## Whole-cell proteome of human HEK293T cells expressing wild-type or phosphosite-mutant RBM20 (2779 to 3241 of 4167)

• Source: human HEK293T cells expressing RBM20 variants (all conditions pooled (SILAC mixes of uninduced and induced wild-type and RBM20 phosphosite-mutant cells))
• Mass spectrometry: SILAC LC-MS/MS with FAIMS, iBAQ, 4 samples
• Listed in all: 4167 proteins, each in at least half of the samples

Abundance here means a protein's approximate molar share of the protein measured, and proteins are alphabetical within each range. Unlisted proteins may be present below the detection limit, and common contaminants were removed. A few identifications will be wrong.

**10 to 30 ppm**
gene	description
ACAA1	3-ketoacyl-CoA thiolase, peroxisomal
ACOT1/ACOT2	Acyl-coenzyme A thioesterase 1
ANKRD28	Serine/threonine-protein phosphatase 6 regulatory ankyrin repeat subunit A
AP3M2	AP-3 complex subunit mu-2
CPD	Carboxypeptidase D
DPM3	Dolichol-phosphate mannosyltransferase subunit 3
ENDOD1	Endonuclease domain-containing 1 protein
ENPP4	Bis(5'-adenosyl)-triphosphatase ENPP4
ERLIN1	Erlin-1
F11R	Junctional adhesion molecule A
FLII	Protein flightless-1 homolog
FSTL1	Follistatin-related protein 1
GAA	Lysosomal alpha-glucosidase
GATAD2A	Transcriptional repressor p66-alpha
GLDC	Glycine dehydrogenase (decarboxylating), mitochondrial
GNL3L	Guanine nucleotide-binding protein-like 3-like protein
HK2	Hexokinase-2
KNSTRN	Small kinetochore-associated protein
LRRC8E	Volume-regulated anion channel subunit LRRC8E
MACROD1	ADP-ribose glycohydrolase MACROD1
MESD	LRP chaperone MESD
MICU2	Calcium uptake protein 2, mitochondrial
MORC2	ATPase MORC2
MTMR1	Phosphatidylinositol-3-phosphate phosphatase MTMR1
NELFE	Negative elongation factor E
NUDCD1	NudC domain-containing protein 1
NUDT2	Bis(5'-nucleosyl)-tetraphosphatase [asymmetrical]
NUMB	Protein numb homolog
PAK1IP1	p21-activated protein kinase-interacting protein 1
PPHLN1	Periphilin-1
PRRC2A	Protein PRRC2A
SALL2	Sal-like protein 2
SDR39U1	Epimerase family protein SDR39U1
SLC1A3	Excitatory amino acid transporter 1
SMARCAD1	SWI/SNF-related matrix-associated actin-dependent regulator of chromatin subfamily A containing DEAD/H box 1
SNAP47	Synaptosomal-associated protein 47
STX8	Syntaxin-8
TARS2	Threonine--tRNA ligase, mitochondrial
TBCD	Tubulin-specific chaperone D
TOE1	Target of EGR1 protein 1
UBL5	Ubiquitin-like protein 5
UTP6	U3 small nucleolar RNA-associated protein 6 homolog
WDR70	WD repeat-containing protein 70
ZC3H18	Zinc finger CCCH domain-containing protein 18

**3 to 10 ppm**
gene	name
ABCB10	ATP-binding cassette sub-family B member 10, mitochondrial
ABCB7	Iron-sulfur clusters transporter ABCB7, mitochondrial
ABCF3	ATP-binding cassette sub-family F member 3
ABHD12	Lysophosphatidylserine lipase ABHD12
ACACA	Acetyl-CoA carboxylase 1
ACBD6	Acyl-CoA-binding domain-containing protein 6
ACP2	Lysosomal acid phosphatase
ACTBL2	Beta-actin-like protein 2
ACTR10	Actin-related protein 10
ACTR6	Actin-related protein 6
ADGRE5	Adhesion G protein-coupled receptor E5
AFDN	Afadin
AFG2A	ATPase family gene 2 protein homolog A
AGPAT1	1-acyl-sn-glycerol-3-phosphate acyltransferase alpha
AKT1	RAC-alpha serine/threonine-protein kinase
ALCAM	CD166 antigen
ALG2	Alpha-1,3/1,6-mannosyltransferase ALG2
ALG9	Alpha-1,2-mannosyltransferase ALG9
ANAPC4	Anaphase-promoting complex subunit 4
ANKHD1	Ankyrin repeat and KH domain-containing protein 1
ANKLE2	Ankyrin repeat and LEM domain-containing protein 2
APTX	Aprataxin
ARHGEF1	Rho guanine nucleotide exchange factor 1
ARID1A	AT-rich interactive domain-containing protein 1A
ARL6	ADP-ribosylation factor-like protein 6
ARL8A	ADP-ribosylation factor-like protein 8A
ASB6	Ankyrin repeat and SOCS box protein 6
ASF1B	Histone chaperone ASF1B
ATG7	Ubiquitin-like modifier-activating enzyme ATG7
ATP6V1C1	V-type proton ATPase subunit C 1
AUP1	Lipid droplet-regulating VLDL assembly factor AUP1
AURKA	Aurora kinase A
B3GLCT	Beta-1,3-glucosyltransferase
BAIAP2L1	BAR/IMD domain-containing adapter protein 2-like 1
BCAR1	Breast cancer anti-estrogen resistance protein 1
BCKDHA	2-oxoisovalerate dehydrogenase subunit alpha, mitochondrial
BCKDK	Branched-chain alpha-ketoacid dehydrogenase kinase
BCL10	B-cell lymphoma/leukemia 10
BRCC3	Lys-63-specific deubiquitinase BRCC36
BRD4	Bromodomain-containing protein 4
BRD8	Bromodomain-containing protein 8
BUB1B	Mitotic checkpoint serine/threonine-protein kinase BUB1 beta
C11orf54	Ester hydrolase C11orf54
C19orf47	Uncharacterized protein C19orf47
C1orf198	Uncharacterized protein C1orf198
C2orf49	Ashwin
C9orf78	Splicing factor C9orf78
CASP2	Caspase-2
CASP3	Caspase-3
CBR4	3-oxoacyl-[acyl-carrier-protein] reductase
CCDC25	Coiled-coil domain-containing protein 25
CDC23	Cell division cycle protein 23 homolog
CDC34	Ubiquitin-conjugating enzyme E2 R1
CDC45	Cell division control protein 45 homolog
CDH2	Cadherin-2
CDK12	Cyclin-dependent kinase 12
CDK16	Cyclin-dependent kinase 16
CDK7	Cyclin-dependent kinase 7
CDKN2AIP	CDKN2A-interacting protein
CERS5	Ceramide synthase 5
CHAF1A	Chromatin assembly factor 1 subunit A
CHD1	Chromodomain-helicase-DNA-binding protein 1
CHMP4A	Charged multivesicular body protein 4a
CLASP1	CLIP-associating protein 1
CNOT10	CCR4-NOT transcription complex subunit 10
CNOT7	CCR4-NOT transcription complex subunit 7
COG2	Conserved oligomeric Golgi complex subunit 2
COG6	Conserved oligomeric Golgi complex subunit 6
COG7	Conserved oligomeric Golgi complex subunit 7
COG8	Conserved oligomeric Golgi complex subunit 8
COMMD3	COMM domain-containing protein 3
COMTD1	Catechol O-methyltransferase domain-containing protein 1
COPS7A	COP9 signalosome complex subunit 7a
COQ6	Ubiquinone biosynthesis monooxygenase COQ6, mitochondrial
COX19	Cytochrome c oxidase assembly protein COX19
CPPED1	Serine/threonine-protein phosphatase CPPED1
CRLF3	Cytokine receptor-like factor 3
CTPS2	CTP synthase 2
CTR9	RNA polymerase-associated protein CTR9 homolog
CUSTOS	Protein CUSTOS
CWF19L1	CWF19-like protein 1
CYFIP1	Cytoplasmic FMR1-interacting protein 1
CYP51A1	Lanosterol 14-alpha demethylase
DCAF13	DDB1- and CUL4-associated factor 13
DCK	Deoxycytidine kinase
DDHD2	Triacylglycerol hydrolase DDHD2
DDX31	ATP-dependent DNA helicase DDX31
DHX29	ATP-dependent RNA helicase DHX29
DHX36	ATP-dependent DNA/RNA helicase DHX36
DHX57	Putative ATP-dependent RNA helicase DHX57
DHX8	ATP-dependent RNA helicase DHX8
DLGAP5	Disks large-associated protein 5
DNAJA4	DnaJ homolog subfamily A member 4
DNAJC10	DnaJ homolog subfamily C member 10
DPF2	Zinc finger protein ubi-d4
DPH5	Diphthine methyl ester synthase
DPP9	Dipeptidyl peptidase 9
DRG2	Developmentally-regulated GTP-binding protein 2
DSG2	Desmoglein-2
DSP	Desmoplakin
DUS3L	tRNA-dihydrouridine(47) synthase [NAD(P)(+)]-like
DYRK1A	Dual specificity tyrosine-phosphorylation-regulated kinase 1A
ECD	Protein ecdysoneless homolog
ECE1	Endothelin-converting enzyme 1
EEFSEC	Selenocysteine-specific elongation factor
EFL1	Elongation factor-like GTPase 1
ELP3	Elongator complex protein 3
ELP5	Elongator complex protein 5
EMC4	ER membrane protein complex subunit 4
EPB41L5	Band 4.1-like protein 5
ERAL1	GTPase Era, mitochondrial
ERCC4	DNA repair endonuclease XPF
ERI1	3'-5' exoribonuclease 1
ESF1	ESF1 homolog
EXOC2	Exocyst complex component 2
EXOC5	Exocyst complex component 5
EXOC7	Exocyst complex component 7
EYA4	Protein phosphatase EYA4
FAM114A2	Protein FAM114A2
FAM120A	Constitutive coactivator of PPAR-gamma-like protein 1
FAM162A	Protein FAM162A
FASTKD2	FAST kinase domain-containing protein 2, mitochondrial
FHIT	Bis(5'-adenosyl)-triphosphatase
FOXJ3	Forkhead box protein J3
FTSJ1	tRNA (cytidine(32)/guanosine(34)-2'-O)-methyltransferase
GALNT7	N-acetylgalactosaminyltransferase 7
GBF1	Golgi-specific brefeldin A-resistance guanine nucleotide exchange factor 1
GCAT	2-amino-3-ketobutyrate coenzyme A ligase, mitochondrial
GGACT	Gamma-glutamylaminecyclotransferase
GIT1	ARF GTPase-activating protein GIT1
GLG1	Golgi apparatus protein 1
GMPPA	Mannose-1-phosphate guanylyltransferase regulatory subunit alpha
GNAI1	Guanine nucleotide-binding protein G(i) subunit alpha-1
GNE	Bifunctional UDP-N-acetylglucosamine 2-epimerase/N-acetylmannosamine kinase
GPALPP1	GPALPP motifs-containing protein 1
GPATCH8	G patch domain-containing protein 8
GPT2	Alanine aminotransferase 2
GPX1	Glutathione peroxidase 1
GRIPAP1	GRIP1-associated protein 1
GTPBP10	GTP-binding protein 10
HARS2	Histidine--tRNA ligase, mitochondrial
HAUS7	HAUS augmin-like complex subunit 7
HDGFL3	Hepatoma-derived growth factor-related protein 3
HEATR3	HEAT repeat-containing protein 3
HELLS	Lymphoid-specific helicase
HLCS	Biotin--protein ligase
HMCES	Abasic site processing protein HMCES
HMGXB4	HMG domain-containing protein 4
HSPA13	Heat shock 70 kDa protein 13
HSPA1L	Heat shock 70 kDa protein 1-like
IGF2R	Cation-independent mannose-6-phosphate receptor
IKBKG	NF-kappa-B essential modulator
IQGAP2	Ras GTPase-activating-like protein IQGAP2
IRF3	Interferon regulatory factor 3
ITGA2	Integrin alpha-2
ITPRIP	Inositol 1,4,5-trisphosphate receptor-interacting protein
KDM3B	Lysine-specific demethylase 3B
KHDC4	KH homology domain-containing protein 4
KIAA2013	Uncharacterized protein KIAA2013
KIF1A	Kinesin-like protein KIF1A
KIF20A	Kinesin-like protein KIF20A
KIF22	Kinesin-like protein KIF22
KIF2C	Kinesin-like protein KIF2C
KIF5C	Kinesin heavy chain isoform 5C
KLHL15	Kelch-like protein 15
KTI12	Protein KTI12 homolog
L2HGDH	L-2-hydroxyglutarate dehydrogenase, mitochondrial
LARP4B	La-related protein 4B
LARS2	Leucine--tRNA ligase, mitochondrial
LIG1	DNA ligase 1
LIMK2	Protein phosphatase 1 regulatory subunit 14
LIMS1	LIM and senescent cell antigen-like-containing domain protein 1
LIPA	Lysosomal acid lipase/cholesteryl ester hydrolase
LPP	Lipoma-preferred partner
LRCH2	Leucine-rich repeat and calponin homology domain-containing protein 2
LSM14B	Protein LSM14 homolog B
LSR	Lipolysis-stimulated lipoprotein receptor
MAD1L1	Mitotic spindle assembly checkpoint protein MAD1
MAD2L1	Mitotic spindle assembly checkpoint protein MAD2A
MAGT1	Dolichyl-diphosphooligosaccharide--protein glycosyltransferase subunit MAGT1
MAP2K3	Dual specificity mitogen-activated protein kinase kinase 3
MAP2K4	Dual specificity mitogen-activated protein kinase kinase 4
MAP2K7	Dual specificity mitogen-activated protein kinase kinase 7
MAP7D1	MAP7 domain-containing protein 1
MAPK9	Mitogen-activated protein kinase 9
MBLAC2	Acyl-coenzyme A thioesterase MBLAC2
MCL1	Induced myeloid leukemia cell differentiation protein Mcl-1
MECR	Enoyl-[acyl-carrier-protein] reductase, mitochondrial
MED1	Mediator of RNA polymerase II transcription subunit 1
MED24	Mediator of RNA polymerase II transcription subunit 24
MED27	Mediator of RNA polymerase II transcription subunit 27
MED29	Mediator of RNA polymerase II transcription subunit 29
MED4	Mediator of RNA polymerase II transcription subunit 4
METTL3	N(6)-adenosine-methyltransferase catalytic subunit METTL3
MFN2	Mitofusin-2
MIA3	Transport and Golgi organization protein 1 homolog
MMTAG2	Multiple myeloma tumor-associated protein 2
MOCS3	Adenylyltransferase and sulfurtransferase MOCS3
MON2	Protein MON2 homolog
MORC3	MORC family CW-type zinc finger protein 3
MOSPD2	Motile sperm domain-containing protein 2
MPP2	MAGUK p55 subfamily member 2
MRGBP	MRG/MORF4L-binding protein
MRPS14	Small ribosomal subunit protein uS14m
MRPS15	Small ribosomal subunit protein uS15m
MRPS24	Small ribosomal subunit protein uS3m
MTMR6	Phosphatidylinositol-3,5-bisphosphate 3-phosphatase MTMR6
MYD88	Myeloid differentiation primary response protein MyD88
MYH14	Myosin-14
MYO1B	Unconventional myosin-Ib
NAA35	N-alpha-acetyltransferase 35, NatC auxiliary subunit
NACC1	Nucleus accumbens-associated protein 1
NAGK	N-acetyl-D-glucosamine kinase
NAPG	Gamma-soluble NSF attachment protein
NCAPG2	Condensin-2 complex subunit G2
NCAPH2	Condensin-2 complex subunit H2
NCK1	SH2/SH3 adapter protein NCK1
NDUFAF1	Complex I intermediate-associated protein 30, mitochondrial
NDUFAF4	NADH dehydrogenase [ubiquinone] 1 alpha subcomplex assembly factor 4
NEDD1	Protein NEDD1
NEK7	Serine/threonine-protein kinase Nek7
NFATC2IP	NFATC2-interacting protein
NIT1	Deaminated glutathione amidase
NOL12	Nucleolar protein 12
NOP9	Nucleolar protein 9
NPC1	NPC intracellular cholesterol transporter 1
NR2F2/NR2F1	COUP transcription factor 2
NT5C2	Cytosolic purine 5'-nucleotidase
NT5DC2	5'-nucleotidase domain-containing protein 2
NUDCD3	NudC domain-containing protein 3
NUP188	Nucleoporin NUP188
NVL	Nuclear valosin-containing protein-like
ORC2	Origin recognition complex subunit 2
ORC5	Origin recognition complex subunit 5
OSBPL11	Oxysterol-binding protein-related protein 11
P4HA1	Prolyl 4-hydroxylase subunit alpha-1
P4HA2	Prolyl 4-hydroxylase subunit alpha-2
PAAF1	Proteasomal ATPase-associated factor 1
PAK1	Serine/threonine-protein kinase PAK 1
PANK4	4'-phosphopantetheine phosphatase
PAPSS2	Bifunctional 3'-phosphoadenosine 5'-phosphosulfate synthase 2
PARP2	Poly [ADP-ribose] polymerase 2
PARVA	Alpha-parvin
PBRM1	Protein polybromo-1
PBX1	Pre-B-cell leukemia transcription factor 1
PDF	Peptide deformylase, mitochondrial
PDLIM7	PDZ and LIM domain protein 7
PEG10	Retrotransposon-derived protein PEG10
PEX14	Peroxisomal membrane protein PEX14
PGGT1B	Geranylgeranyl transferase type-1 subunit beta
PHIP	PH-interacting protein
PHKG2	Phosphorylase b kinase gamma catalytic chain, liver/testis isoform
PICALM	Phosphatidylinositol-binding clathrin assembly protein
PIP4K2A	Phosphatidylinositol 5-phosphate 4-kinase type-2 alpha
PIR	Pirin
PKN1	Serine/threonine-protein kinase N1
PLGRKT	Plasminogen receptor (KT)
PLK1	Serine/threonine-protein kinase PLK1
PLOD2	Procollagen-lysine,2-oxoglutarate 5-dioxygenase 2
PLXNB2	Plexin-B2
PML	Protein PML
POGLUT1	Protein O-glucosyltransferase 1
POGLUT2	Protein O-glucosyltransferase 2
POLA1	DNA polymerase alpha catalytic subunit
POLD2	DNA polymerase delta subunit 2
POLR1A	DNA-directed RNA polymerase I subunit RPA1
POLR2A	DNA-directed RNA polymerase II subunit RPB1
POLR2D	DNA-directed RNA polymerase II subunit RPB4
POLR3A	DNA-directed RNA polymerase III subunit RPC1
POLR3E	DNA-directed RNA polymerase III subunit RPC5
PPIG	Peptidyl-prolyl cis-trans isomerase G
PPIL2	RING-type E3 ubiquitin-protein ligase PPIL2
PPP2R1B	Serine/threonine-protein phosphatase 2A 65 kDa regulatory subunit A beta isoform
PPP2R2D	Serine/threonine-protein phosphatase 2A 55 kDa regulatory subunit B delta isoform
PPP2R5E	Serine/threonine-protein phosphatase 2A 56 kDa regulatory subunit epsilon isoform
PPP3CA/PPP3CB	Protein phosphatase 3 catalytic subunit alpha
PPWD1	Peptidylprolyl isomerase domain and WD repeat-containing protein 1
PREPL	Prolyl endopeptidase-like
PRKCA	Protein kinase C alpha type
PSME4	Proteasome activator complex subunit 4
PTK7	Inactive tyrosine-protein kinase 7
PTPN9	Tyrosine-protein phosphatase non-receptor type 9
QPRT	Nicotinate-nucleotide pyrophosphorylase [carboxylating]
RAB22A	Ras-related protein Rab-22A
RAB34	Ras-related protein Rab-34
RAB4A	Ras-related protein Rab-4A
RABGAP1	Rab GTPase-activating protein 1
RABGGTA	Geranylgeranyl transferase type-2 subunit alpha
RACGAP1	Rac GTPase-activating protein 1
RALGAPB	Ral GTPase-activating protein subunit beta
RANBP10	Ran-binding protein 10
RBM19	Probable RNA-binding protein 19
RBM26	RNA-binding protein 26
RBPJ	Recombining binding protein suppressor of hairless
RELA	Transcription factor p65
RGS10	Regulator of G-protein signaling 10
RHOG	Rho-related GTP-binding protein RhoG
RLIG1	RNA ligase 1
RNF181	E3 ubiquitin-protein ligase RNF181
RNF25	E3 ubiquitin-protein ligase RNF25
RNGTT	mRNA-capping enzyme
RPP40	Ribonuclease P protein subunit p40
RPS6KA1	Ribosomal protein S6 kinase alpha-1
RRAGA/RRAGB	Ras-related GTP-binding protein A
RRP7A	Ribosomal RNA-processing protein 7 homolog A
RSRC1	Serine/Arginine-related protein 53
RTF2	Replication termination factor 2
RTN3	Reticulon-3
SAAL1	Protein SAAL1
SCLY	Selenocysteine lyase
SCML2	Sex comb on midleg-like protein 2
SCRN3	Secernin-3
SDE2	Splicing regulator SDE2
SEC16A	Protein transport protein Sec16A
SEC24A	Protein transport protein Sec24A
SEC24D	Protein transport protein Sec24D
SEL1L	Protein sel-1 homolog 1
SELENBP1	Methanethiol oxidase
SEPTIN6	Septin-6
SERPINB1	Leukocyte elastase inhibitor
SFT2D3	Vesicle transport protein SFT2C
SGTB	Small glutamine-rich tetratricopeptide repeat-containing protein beta
SHKBP1	SH3KBP1-binding protein 1
SIN3A	Paired amphipathic helix protein Sin3a
SIRT6	NAD-dependent protein deacylase sirtuin-6
SKIC3	Superkiller complex protein 3
SLBP	Histone RNA hairpin-binding protein
SLC12A2	Solute carrier family 12 member 2
SLC25A15	Mitochondrial ornithine transporter 1
SLC29A1	Equilibrative nucleoside transporter 1
SLC30A6	Zinc transporter 6
SLFN11	Schlafen family member 11
SLTM	SAFB-like transcription modulator
SMYD5	Protein-lysine N-trimethyltransferase SMYD5
SNIP1	Smad nuclear-interacting protein 1
SORT1	Sortilin
SPATS2L	SPATS2-like protein
SPG21	Maspardin
SPRYD7	SPRY domain-containing protein 7
SPTLC1	Serine palmitoyltransferase 1
SQOR	Sulfide:quinone oxidoreductase, mitochondrial
SRP19	Signal recognition particle 19 kDa protein
STIM1	Stromal interaction molecule 1
STIM2	Stromal interaction molecule 2
STK24	Serine/threonine-protein kinase 24
STK33	Serine/threonine-protein kinase 33
STK4	Serine/threonine-protein kinase 4
SUGP2	SURP and G-patch domain-containing protein 2
SUMF2	Inactive C-alpha-formylglycine-generating enzyme 2
SUN2	SUN domain-containing protein 2
SURF2	Surfeit locus protein 2
SURF4	Surfeit locus protein 4
SUZ12	Polycomb protein SUZ12
SWAP70	Switch-associated protein 70
SYMPK	Symplekin
TAB1	TGF-beta-activated kinase 1 and MAP3K7-binding protein 1
TBC1D13	TBC1 domain family member 13
TBC1D23	TBC1 domain family member 23
TBK1	Serine/threonine-protein kinase TBK1
TBRG4	FAST kinase domain-containing protein 4
TCF12	Transcription factor 12
THG1L	Probable tRNA(His) guanylyltransferase
THOC1	THO complex subunit 1
THOC5	THO complex subunit 5
THOC7	THO complex subunit 7
THUMPD3	tRNA (guanine(6)-N(2))-methyltransferase THUMP3
TIMM10	Mitochondrial import inner membrane translocase subunit Tim10
TIMM29	Mitochondrial import inner membrane translocase subunit Tim29
TJP1	Tight junction protein 1
TJP2	Tight junction protein 2
TM9SF2	Transmembrane 9 superfamily member 2
TMEM201	Transmembrane protein 201
TMEM209	Transmembrane protein 209
TMEM214	Transmembrane protein 214
TMEM97	Sigma intracellular receptor 2
TOR1AIP2	Torsin-1A-interacting protein 2
TPMT	Thiopurine S-methyltransferase
TPRG1L	Tumor protein p63-regulated gene 1-like protein
TRABD	TraB domain-containing protein
TRAF2	TNF receptor-associated factor 2
TSEN34	tRNA-splicing endonuclease subunit Sen34
TSTD1	Thiosulfate:glutathione sulfurtransferase
TTC27	Tetratricopeptide repeat protein 27
TTK	Dual specificity protein kinase TTK
TUBB4A	Tubulin beta-4A chain
TUBGCP3	Gamma-tubulin complex component 3
TXNDC15	Thioredoxin domain-containing protein 15
TXNDC9	Thioredoxin domain-containing protein 9
TYSND1	Peroxisomal leader peptide-processing protease
UBA5	Ubiquitin-like modifier-activating enzyme 5
UBP1	Upstream-binding protein 1
UBQLN4	Ubiquilin-4
UBR4	E3 ubiquitin-protein ligase UBR4
UCKL1	Uridine-cytidine kinase-like 1
UNC119	Protein unc-119 homolog A
UNG	Uracil-DNA glycosylase
UPF2	Regulator of nonsense transcripts 2
URB1	Nucleolar pre-ribosomal-associated protein 1
USP15	Ubiquitin carboxyl-terminal hydrolase 15
UTP20	Small subunit processome component 20 homolog
VAC14	Protein VAC14 homolog
VPS35L	VPS35 endosomal protein-sorting factor-like
VPS36	Vacuolar protein-sorting-associated protein 36
VPS4A	Vacuolar protein sorting-associated protein 4A
VPS51	Vacuolar protein sorting-associated protein 51 homolog
WASL	Actin nucleation-promoting factor WASL
WDR41	WD repeat-containing protein 41
WDR45	WD repeat domain phosphoinositide-interacting protein 4
WLS	Protein wntless homolog
XAB2	Pre-mRNA-splicing factor SYF1
YIPF6	Protein YIPF6
YTHDC2	3'-5' RNA helicase YTHDC2
ZC3H14	Zinc finger CCCH domain-containing protein 14
ZNF384	Zinc finger protein 384
ZNF512B	Zinc finger protein 512B
ZNF598	E3 ubiquitin-protein ligase ZNF598
ZNF703/ZNF503	Zinc finger protein 703
ZNF787	Zinc finger protein 787
ZYG11B	Protein zyg-11 homolog B